Title: Triosephosphate isomerase, cytosolic (VITISV_041523), Vitis vinifera

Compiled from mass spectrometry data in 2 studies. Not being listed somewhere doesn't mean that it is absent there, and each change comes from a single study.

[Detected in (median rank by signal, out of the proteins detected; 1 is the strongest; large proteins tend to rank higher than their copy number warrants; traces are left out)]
- leaf petiole (Vitis vinifera with Grapevine red blotch virus); #58 of 4000 (1 study)
- leaf petiole; #97 of 3900 (1 study)
- leaf (Vitis vinifera with Grapevine red blotch virus); #93 of 3000 (1 study)
- leaf; #93 of 2900 (1 study)
- young leaf; #92 of 2400 (1 study)
- young leaf (Vitis vinifera with Grapevine red blotch virus); #96 of 2400 (1 study)
- berry skin (Vitis vinifera with Vitis berlandieri with Vitis riparia); #360 of 1000 (1 study)
- berry skin; #360 of 1000 (1 study)
- berry skin (Vitis vinifera with Vitis labrusca); #530 of 820 (1 study)